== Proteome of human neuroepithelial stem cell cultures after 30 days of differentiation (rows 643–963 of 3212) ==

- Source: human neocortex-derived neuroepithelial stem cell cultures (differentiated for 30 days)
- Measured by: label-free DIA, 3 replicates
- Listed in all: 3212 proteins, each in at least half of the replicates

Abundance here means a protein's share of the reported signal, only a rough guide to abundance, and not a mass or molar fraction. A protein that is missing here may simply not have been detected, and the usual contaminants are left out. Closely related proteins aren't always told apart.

643. GBA1 (Lysosomal acid glucosylceramidase) | 0.035%
644. FAM98B (Protein FAM98B) | 0.035%
645. DPYSL5 (Dihydropyrimidinase-related protein 5) | 0.035%
646. DDX3Y (ATP-dependent RNA helicase DDX3Y) | 0.035%
647. HAGH (Hydroxyacylglutathione hydrolase, mitochondrial) | 0.034%
648. HNRNPUL1 (Heterogeneous nuclear ribonucleoprotein U-like protein 1) | 0.034%
649. SCRIB (Protein scribble homolog) | 0.034%
650. AP2A1 (AP-2 complex subunit alpha-1) | 0.034%
651. PAIP1 (Polyadenylate-binding protein-interacting protein 1) | 0.034%
652. TMEM231 (Transmembrane protein 231) | 0.034%
653. RDX (Radixin) | 0.034%
654. STT3A (Dolichyl-diphosphooligosaccharide--protein glycosyltransferase subunit STT3A) | 0.034%
655. UFM1 (Ubiquitin-fold modifier 1) | 0.034%
656. IQGAP1 (Ras GTPase-activating-like protein IQGAP1) | 0.034%
657. ATP5PD (ATP synthase peripheral stalk subunit d, mitochondrial) | 0.034%
658. TM9SF4 (Transmembrane 9 superfamily member 4) | 0.034%
659. RPL35 (Large ribosomal subunit protein uL29) | 0.034%
660. XPO1 (Exportin-1) | 0.034%
661. PRDX4 (Peroxiredoxin-4) | 0.034%
662. TECR (Very-long-chain enoyl-CoA reductase) | 0.034%
663. PLCD1 (1-phosphatidylinositol 4,5-bisphosphate phosphodiesterase delta-1) | 0.034%
664. ACTR3 (Actin-related protein 3) | 0.034%
665. CTNNB1 (Catenin beta-1) | 0.034%
666. HSD17B12 (Very-long-chain 3-oxoacyl-CoA reductase) | 0.034%
667. ANXA7 (Annexin A7) | 0.033%
668. U2AF2 (Splicing factor U2AF 65 kDa subunit) | 0.033%
669. GCLM (Glutamate--cysteine ligase regulatory subunit) | 0.033%
670. USP14 (Ubiquitin carboxyl-terminal hydrolase 14) | 0.033%
671. SNRPA1 (U2 small nuclear ribonucleoprotein A') | 0.033%
672. KARS1 (Lysine--tRNA ligase) | 0.033%
673. SPCS2 (Signal peptidase complex subunit 2) | 0.033%
674. NPEPPSL1 (Puromycin-sensitive aminopeptidase-like protein) | 0.033%
675. SEC11A (Signal peptidase complex catalytic subunit SEC11A) | 0.033%
676. TARDBP (TAR DNA-binding protein 43) | 0.033%
677. WFS1 (Wolframin) | 0.033%
678. EIF3C (Eukaryotic translation initiation factor 3 subunit C) | 0.033%
679. MLEC (Malectin) | 0.033%
680. LAMTOR4 (Ragulator complex protein LAMTOR4) | 0.033%
681. IDH1 (Isocitrate dehydrogenase [NADP] cytoplasmic) | 0.033%
682. NOP56 (Nucleolar protein 56) | 0.033%
683. PPP2R1A (Serine/threonine-protein phosphatase 2A 65 kDa regulatory subunit A alpha isoform) | 0.033%
684. PGRMC2 (Membrane-associated progesterone receptor component 2) | 0.033%
685. DYNC1I2 (Cytoplasmic dynein 1 intermediate chain 2) | 0.033%
686. PTBP1 (Polypyrimidine tract-binding protein 1) | 0.033%
687. ENAH (Protein enabled homolog) | 0.032%
688. IFT27 (Intraflagellar transport protein 27 homolog) | 0.032%
689. GSTM3 (Glutathione S-transferase Mu 3) | 0.032%
690. PFKL (ATP-dependent 6-phosphofructokinase, liver type) | 0.032%
691. CSE1L (Exportin-2) | 0.032%
692. UGP2 (UTP--glucose-1-phosphate uridylyltransferase) | 0.032%
693. PRAF2 (PRA1 family protein 2) | 0.032%
694. DNAJA2 (DnaJ homolog subfamily A member 2) | 0.032%
695. CKAP4 (Cytoskeleton-associated protein 4) | 0.032%
696. PTK7 (Inactive tyrosine-protein kinase 7) | 0.032%
697. EEF1B2 (Elongation factor 1-beta) | 0.032%
698. API5 (Apoptosis inhibitor 5) | 0.032%
699. ANP32CP (Putative uncharacterized protein ANP32CP) | 0.032%
700. PITPNM1 (Membrane-associated phosphatidylinositol transfer protein 1) | 0.032%
701. TP53BP1 (TP53-binding protein 1) | 0.032%
702. PSMD7 (26S proteasome non-ATPase regulatory subunit 7) | 0.032%
703. DDX6 (Probable ATP-dependent RNA helicase DDX6) | 0.032%
704. PFKM (ATP-dependent 6-phosphofructokinase, muscle type) | 0.032%
705. NAGLU (Alpha-N-acetylglucosaminidase) | 0.032%
706. PSMA1 (Proteasome subunit alpha type-1) | 0.032%
707. OGDH (2-oxoglutarate dehydrogenase complex component E1) | 0.032%
708. SUCLG1 (Succinate--CoA ligase [ADP/GDP-forming] subunit alpha, mitochondrial) | 0.032%
709. PRPF8 (Pre-mRNA-processing-splicing factor 8) | 0.032%
710. MARS1 (Methionine--tRNA ligase, cytoplasmic) | 0.031%
711. PRPSAP2 (Phosphoribosyl pyrophosphate synthase-associated protein 2) | 0.031%
712. CTTN (Src substrate cortactin) | 0.031%
713. XRCC5 (X-ray repair cross-complementing protein 5) | 0.031%
714. RPL34 (Large ribosomal subunit protein eL34) | 0.031%
715. PDAP1 (28 kDa heat- and acid-stable phosphoprotein) | 0.031%
716. SLC25A20 (Mitochondrial carnitine/acylcarnitine carrier protein) | 0.031%
717. CALD1 (Caldesmon) | 0.031%
718. UFL1 (E3 UFM1-protein ligase 1) | 0.031%
719. ESYT1 (Extended synaptotagmin-1) | 0.031%
720. CNPY2 (Protein canopy homolog 2) | 0.031%
721. GMPR2 (GMP reductase 2) | 0.031%
722. GFUS (GDP-L-fucose synthase) | 0.031%
723. GPX1 (Glutathione peroxidase 1) | 0.031%
724. LSM8 (U6 snRNA-associated Sm-like protein LSm8) | 0.031%
725. MBOAT7 (Membrane-bound acylglycerophosphatidylinositol O-acyltransferase MBOAT7) | 0.031%
726. SEC61A2 (Protein transport protein Sec61 subunit alpha isoform 2) | 0.031%
727. RPL23 (Large ribosomal subunit protein uL14) | 0.031%
728. COL6A1 (Collagen alpha-1(VI) chain) | 0.031%
729. TRIM28 (Transcription intermediary factor 1-beta) | 0.031%
730. PABPC1L (Polyadenylate-binding protein 1-like) | 0.031%
731. HIBADH (3-hydroxyisobutyrate dehydrogenase, mitochondrial) | 0.031%
732. SEC31A (Protein transport protein Sec31A) | 0.031%
733. PHYHIPL (Phytanoyl-CoA hydroxylase-interacting protein-like) | 0.03%
734. RP2 (Protein XRP2) | 0.03%
735. PGRMC1 (Membrane-associated progesterone receptor component 1) | 0.03%
736. MYL6B (Myosin light chain 6B) | 0.03%
737. SDHA (Succinate dehydrogenase [ubiquinone] flavoprotein subunit, mitochondrial) | 0.03%
738. UPF1 (Regulator of nonsense transcripts 1) | 0.03%
739. PSMB2 (Proteasome subunit beta type-2) | 0.03%
740. NUCB1 (Nucleobindin-1) | 0.03%
741. ALDH1A1 (Aldehyde dehydrogenase 1A1) | 0.03%
742. SNRPD2 (Small nuclear ribonucleoprotein Sm D2) | 0.03%
743. LZTFL1 (Leucine zipper transcription factor-like protein 1) | 0.03%
744. CACYBP (Calcyclin-binding protein) | 0.03%
745. CORO1C (Coronin-1C) | 0.029%
746. STOML2 (Stomatin-like protein 2, mitochondrial) | 0.029%
747. IDH3G (Isocitrate dehydrogenase [NAD] subunit gamma, mitochondrial) | 0.029%
748. AASS (Alpha-aminoadipic semialdehyde synthase, mitochondrial) | 0.029%
749. RCC1 (Regulator of chromosome condensation) | 0.029%
750. PPP1CB (Serine/threonine-protein phosphatase PP1-beta catalytic subunit) | 0.029%
751. AP2S1 (AP-2 complex subunit sigma) | 0.029%
752. LLGL1 (Lethal(2) giant larvae protein homolog 1) | 0.029%
753. STX7 (Syntaxin-7) | 0.029%
754. DARS2 (Aspartate--tRNA ligase, mitochondrial) | 0.029%
755. RPL9 (Large ribosomal subunit protein uL6) | 0.029%
756. NDUFB3 (NADH dehydrogenase [ubiquinone] 1 beta subcomplex subunit 3) | 0.029%
757. PSMA2 (Proteasome subunit alpha type-2) | 0.029%
758. SNRNP200 (U5 small nuclear ribonucleoprotein 200 kDa helicase) | 0.028%
759. ACADS (Short-chain specific acyl-CoA dehydrogenase, mitochondrial) | 0.028%
760. CYC1 (Cytochrome c1, heme protein, mitochondrial) | 0.028%
761. TXNDC17 (Thioredoxin domain-containing protein 17) | 0.028%
762. ACOT1 (Acyl-coenzyme A thioesterase 1) | 0.028%
763. CRISPLD1 (Cysteine-rich secretory protein LCCL domain-containing 1) | 0.028%
764. LSS (Lanosterol synthase) | 0.028%
765. PSMD6 (26S proteasome non-ATPase regulatory subunit 6) | 0.028%
766. PCNA (Proliferating cell nuclear antigen) | 0.028%
767. PEA15 (Astrocytic phosphoprotein PEA-15) | 0.028%
768. HDLBP (Vigilin) | 0.028%
769. GALM (Galactose mutarotase) | 0.028%
770. EMC1 (ER membrane protein complex subunit 1) | 0.028%
771. GTF2I (General transcription factor II-I) | 0.028%
772. NANS (N-acetylneuraminate-9-phosphate synthase) | 0.028%
773. STRAP (Serine-threonine kinase receptor-associated protein) | 0.028%
774. CFAP20 (Cilia- and flagella-associated protein 20) | 0.028%
775. SBDS (Ribosome maturation protein SBDS) | 0.028%
776. THRAP3 (Thyroid hormone receptor-associated protein 3) | 0.028%
777. ERGIC1 (Endoplasmic reticulum-Golgi intermediate compartment protein 1) | 0.028%
778. TSN (Translin) | 0.028%
779. VCL (Vinculin) | 0.027%
780. LGALS3BP (Galectin-3-binding protein) | 0.027%
781. NPTN (Neuroplastin) | 0.027%
782. DDX17 (Probable ATP-dependent RNA helicase DDX17) | 0.027%
783. PYGB (Glycogen phosphorylase, brain form) | 0.027%
784. SKIC8 (Superkiller complex protein 8) | 0.027%
785. STIM1 (Stromal interaction molecule 1) | 0.027%
786. RBM8A (RNA-binding protein 8A) | 0.027%
787. TBCD (Tubulin-specific chaperone D) | 0.027%
788. MAOB (Amine oxidase [flavin-containing] B) | 0.027%
789. TSFM (Elongation factor Ts, mitochondrial) | 0.027%
790. SEC61B (Protein transport protein Sec61 subunit beta) | 0.027%
791. TMX4 (Thioredoxin-related transmembrane protein 4) | 0.027%
792. OXCT1 (Succinyl-CoA:3-ketoacid coenzyme A transferase 1, mitochondrial) | 0.027%
793. YARS1 (Tyrosine--tRNA ligase, cytoplasmic) | 0.027%
794. RPL38 (Large ribosomal subunit protein eL38) | 0.027%
795. NIPSNAP3A (Protein NipSnap homolog 3A) | 0.027%
796. GALC (Galactocerebrosidase) | 0.027%
797. ATAD1 (Outer mitochondrial transmembrane helix translocase) | 0.027%
798. SLC25A24 (Mitochondrial adenyl nucleotide antiporter SLC25A24) | 0.027%
799. EPDR1 (Mammalian ependymin-related protein 1) | 0.026%
800. EIF3B (Eukaryotic translation initiation factor 3 subunit B) | 0.026%
801. UGGT1 (UDP-glucose:glycoprotein glucosyltransferase 1) | 0.026%
802. KIF5B (Kinesin-1 heavy chain) | 0.026%
803. DGLUCY (D-glutamate cyclase, mitochondrial) | 0.026%
804. SSRP1 (FACT complex subunit SSRP1) | 0.026%
805. FXR1 (RNA-binding protein FXR1) | 0.026%
806. WDR18 (WD repeat-containing protein 18) | 0.026%
807. MAPK3 (Mitogen-activated protein kinase 3) | 0.026%
808. OAT (Ornithine aminotransferase, mitochondrial) | 0.026%
809. CMAS (N-acylneuraminate cytidylyltransferase) | 0.026%
810. LYPLAL1 (Lysophospholipase-like protein 1) | 0.026%
811. ACADSB (Short/branched chain specific acyl-CoA dehydrogenase, mitochondrial) | 0.026%
812. NIT1 (Deaminated glutathione amidase) | 0.026%
813. IGF2BP2 (Insulin-like growth factor 2 mRNA-binding protein 2) | 0.026%
814. FARSB (Phenylalanine--tRNA ligase beta subunit) | 0.026%
815. PLPP3 (Phospholipid phosphatase 3) | 0.026%
816. DEK (Protein DEK) | 0.026%
817. DHCR7 (7-dehydrocholesterol reductase) | 0.026%
818. NME3 (Nucleoside diphosphate kinase 3) | 0.026%
819. RPS23 (Small ribosomal subunit protein uS12) | 0.026%
820. DNAJA1 (DnaJ homolog subfamily A member 1) | 0.026%
821. UBLCP1 (Ubiquitin-like domain-containing CTD phosphatase 1) | 0.026%
822. DIABLO (Diablo IAP-binding mitochondrial protein) | 0.026%
823. EIF4B (Eukaryotic translation initiation factor 4B) | 0.026%
824. DHRS7 (Dehydrogenase/reductase SDR family member 7) | 0.026%
825. QKI (KH domain-containing RNA-binding protein QKI) | 0.026%
826. AP1B1 (AP-1 complex subunit beta-1) | 0.026%
827. NDUFV2 (NADH dehydrogenase [ubiquinone] flavoprotein 2, mitochondrial) | 0.026%
828. ANXA11 (Annexin A11) | 0.026%
829. TXNDC5 (Thioredoxin domain-containing protein 5) | 0.026%
830. NPM1 (Nucleophosmin) | 0.026%
831. RDH11 (Retinol dehydrogenase 11) | 0.026%
832. KYAT3 (Kynurenine--oxoglutarate transaminase 3) | 0.025%
833. TMT1A (Thiol S-methyltransferase TMT1A) | 0.025%
834. CSNK2A1 (Casein kinase II subunit alpha) | 0.025%
835. AHNAK (Neuroblast differentiation-associated protein AHNAK) | 0.025%
836. B4GAT1 (Beta-1,4-glucuronyltransferase 1) | 0.025%
837. SFXN3 (Sideroflexin-3) | 0.025%
838. TMED7 (Transmembrane emp24 domain-containing protein 7) | 0.025%
839. PSMD9 (26S proteasome non-ATPase regulatory subunit 9) | 0.025%
840. DNM2 (Dynamin-2) | 0.025%
841. DCTN1 (Dynactin subunit 1) | 0.025%
842. EPM2AIP1 (EPM2A-interacting protein 1) | 0.025%
843. PUF60 (Poly(U)-binding-splicing factor PUF60) | 0.025%
844. ACTL6A (Actin-like protein 6A) | 0.025%
845. ADRM1 (Proteasomal ubiquitin receptor ADRM1) | 0.025%
846. COX5A (Cytochrome c oxidase subunit 5A, mitochondrial) | 0.025%
847. BLMH (Bleomycin hydrolase) | 0.025%
848. GCSH (Glycine cleavage system H protein, mitochondrial) | 0.025%
849. PGM1 (Phosphoglucomutase-1) | 0.025%
850. NDUFA10 (NADH dehydrogenase [ubiquinone] 1 alpha subcomplex subunit 10, mitochondrial) | 0.025%
851. RPL17 (Large ribosomal subunit protein uL22) | 0.025%
852. ABHD10 (Palmitoyl-protein thioesterase ABHD10, mitochondrial) | 0.025%
853. RPL13AP3 (Putative ribosomal protein uL13-like) | 0.025%
854. TM9SF3 (Transmembrane 9 superfamily member 3) | 0.025%
855. TXNRD2 (Thioredoxin reductase 2, mitochondrial) | 0.025%
856. PTPA (Serine/threonine-protein phosphatase 2A activator) | 0.025%
857. TWF1 (Twinfilin-1) | 0.024%
858. EFTUD2 (116 kDa U5 small nuclear ribonucleoprotein component) | 0.024%
859. MATR3 (Matrin-3) | 0.024%
860. CAPRIN1 (Caprin-1) | 0.024%
861. EEF1E1 (Eukaryotic translation elongation factor 1 epsilon-1) | 0.024%
862. LRRC47 (Leucine-rich repeat-containing protein 47) | 0.024%
863. CD44 (CD44 antigen) | 0.024%
864. DPM1 (Dolichol-phosphate mannosyltransferase subunit 1) | 0.024%
865. MCTS1 (Malignant T-cell-amplified sequence 1) | 0.024%
866. ACOT9 (Acyl-coenzyme A thioesterase 9, mitochondrial) | 0.024%
867. SNU13 (NHP2-like protein 1) | 0.024%
868. HSPA4L (Heat shock 70 kDa protein 4L) | 0.024%
869. PAICS (Bifunctional phosphoribosylaminoimidazole carboxylase/phosphoribosylaminoimidazole succinocarboxamide synthetase) | 0.024%
870. PLPBP (Pyridoxal phosphate homeostasis protein) | 0.024%
871. SPATA18 (Mitochondria-eating protein) | 0.024%
872. CPSF6 (Cleavage and polyadenylation specificity factor subunit 6) | 0.024%
873. NOP58 (Nucleolar protein 58) | 0.024%
874. NCKAP1 (Nck-associated protein 1) | 0.024%
875. MTCH1 (Mitochondrial carrier homolog 1) | 0.024%
876. CPT1A (Carnitine O-palmitoyltransferase 1, liver isoform) | 0.024%
877. ELOB (Elongin-B) | 0.024%
878. ABCB6 (ATP-binding cassette sub-family B member 6) | 0.024%
879. CLN5 (Bis(monoacylglycero)phosphate synthase CLN5) | 0.024%
880. PSMC5 (26S proteasome regulatory subunit 8) | 0.023%
881. NAPA (Alpha-soluble NSF attachment protein) | 0.023%
882. PALLD (Palladin) | 0.023%
883. VPS26A (Vacuolar protein sorting-associated protein 26A) | 0.023%
884. TMX3 (Protein disulfide-isomerase TMX3) | 0.023%
885. SF3A1 (Splicing factor 3A subunit 1) | 0.023%
886. RHEB (GTP-binding protein Rheb) | 0.023%
887. PPP1CA (Serine/threonine-protein phosphatase PP1-alpha catalytic subunit) | 0.023%
888. EIF4E (Eukaryotic translation initiation factor 4E) | 0.023%
889. SLC3A2 (Amino acid transporter heavy chain SLC3A2) | 0.023%
890. PSMC4 (26S proteasome regulatory subunit 6B) | 0.023%
891. B3GLCT (Beta-1,3-glucosyltransferase) | 0.023%
892. RABL2B (Rab-like protein 2B) | 0.023%
893. NTPCR (Cancer-related nucleoside-triphosphatase) | 0.023%
894. SNCA (Alpha-synuclein) | 0.023%
895. SLC44A1 (Choline transporter-like protein 1) | 0.023%
896. ATP6V0A1 (V-type proton ATPase 116 kDa subunit a 1) | 0.023%
897. MANBA (Beta-mannosidase) | 0.023%
898. TUBB6 (Tubulin beta-6 chain) | 0.023%
899. ARPC2 (Actin-related protein 2/3 complex subunit 2) | 0.023%
900. CSDE1 (Cold shock domain-containing protein E1) | 0.023%
901. CRYZ (Quinone oxidoreductase) | 0.023%
902. PSMC6 (26S proteasome regulatory subunit 10B) | 0.023%
903. HEBP1 (Heme-binding protein 1) | 0.023%
904. NT5DC2 (5'-nucleotidase domain-containing protein 2) | 0.023%
905. FUBP3 (Far upstream element-binding protein 3) | 0.023%
906. AFG3L2 (Mitochondrial inner membrane m-AAA protease component AFG3L2) | 0.023%
907. RUFY3 (Protein RUFY3) | 0.023%
908. SAMHD1 (Deoxynucleoside triphosphate triphosphohydrolase SAMHD1) | 0.022%
909. NAP1L4 (Nucleosome assembly protein 1-like 4) | 0.022%
910. OLA1 (Obg-like ATPase 1) | 0.022%
911. SRP54 (Signal recognition particle subunit SRP54) | 0.022%
912. PSMB3 (Proteasome subunit beta type-3) | 0.022%
913. SPCS3 (Signal peptidase complex subunit 3) | 0.022%
914. PSMD1 (26S proteasome non-ATPase regulatory subunit 1) | 0.022%
915. SNX27 (Sorting nexin-27) | 0.022%
916. ATP6V0D1 (V-type proton ATPase subunit d 1) | 0.022%
917. TUBA4B (Tubulin-like protein alpha-4B) | 0.022%
918. PMVK (Phosphomevalonate kinase) | 0.022%
919. ARL2BP (ADP-ribosylation factor-like protein 2-binding protein) | 0.022%
920. ECHDC1 (Ethylmalonyl-CoA decarboxylase) | 0.022%
921. CYB5B (Cytochrome b5 type B) | 0.022%
922. UBA3 (NEDD8-activating enzyme E1 catalytic subunit) | 0.022%
923. NASP (Nuclear autoantigenic sperm protein) | 0.022%
924. QARS1 (Glutamine--tRNA ligase) | 0.022%
925. EFHD2 (EF-hand domain-containing protein D2) | 0.022%
926. GDAP1 (Ganglioside-induced differentiation-associated protein 1) | 0.022%
927. NONO (Non-POU domain-containing octamer-binding protein) | 0.022%
928. PRMT5 (Protein arginine N-methyltransferase 5) | 0.022%
929. GSTO1 (Glutathione S-transferase omega-1) | 0.022%
930. ACOT6 (Acyl-coenzyme A thioesterase 6) | 0.022%
931. NPLOC4 (Nuclear protein localization protein 4 homolog) | 0.022%
932. PGK2 (Phosphoglycerate kinase 2) | 0.022%
933. PMPCB (Mitochondrial-processing peptidase subunit beta) | 0.022%
934. SLC25A12 (Electrogenic aspartate/glutamate antiporter SLC25A12, mitochondrial) | 0.022%
935. RAB6A (Ras-related protein Rab-6A) | 0.022%
936. PSME2 (Proteasome activator complex subunit 2) | 0.022%
937. PFKP (ATP-dependent 6-phosphofructokinase, platelet type) | 0.022%
938. ACAD8 (Isobutyryl-CoA dehydrogenase, mitochondrial) | 0.022%
939. PRXL2A (Peroxiredoxin-like 2A) | 0.022%
940. TMEM33 (Transmembrane protein 33) | 0.022%
941. CASP3 (Caspase-3) | 0.022%
942. RHOC (Rho-related GTP-binding protein RhoC) | 0.022%
943. RPS10 (Small ribosomal subunit protein eS10) | 0.022%
944. SELENOH (Selenoprotein H) | 0.022%
945. RPL32 (Large ribosomal subunit protein eL32) | 0.022%
946. CKAP5 (Cytoskeleton-associated protein 5) | 0.022%
947. DDX23 (Probable ATP-dependent RNA helicase DDX23) | 0.021%
948. DNASE2 (Deoxyribonuclease-2-alpha) | 0.021%
949. MAT2B (Methionine adenosyltransferase 2 subunit beta) | 0.021%
950. PDXP (Chronophin) | 0.021%
951. AGA (N(4)-(beta-N-acetylglucosaminyl)-L-asparaginase) | 0.021%
952. FUCA2 (Plasma alpha-L-fucosidase) | 0.021%
953. DDX42 (ATP-dependent RNA helicase DDX42) | 0.021%
954. CBR4 (3-oxoacyl-[acyl-carrier-protein] reductase) | 0.021%
955. PPM1G (Protein phosphatase 1G) | 0.021%
956. PTPRA (Receptor-type tyrosine-protein phosphatase alpha) | 0.021%
957. EIF4G1 (Eukaryotic translation initiation factor 4 gamma 1) | 0.021%
958. RAC1 (Ras-related C3 botulinum toxin substrate 1) | 0.021%
959. DTD1 (D-aminoacyl-tRNA deacylase 1) | 0.021%
960. HMGCL (Hydroxymethylglutaryl-CoA lyase, mitochondrial) | 0.021%
961. ATP6V1E1 (V-type proton ATPase subunit E 1) | 0.021%
962. TPD52L2 (Tumor protein D54) | 0.021%
963. NUP93 (Nuclear pore complex protein Nup93) | 0.021%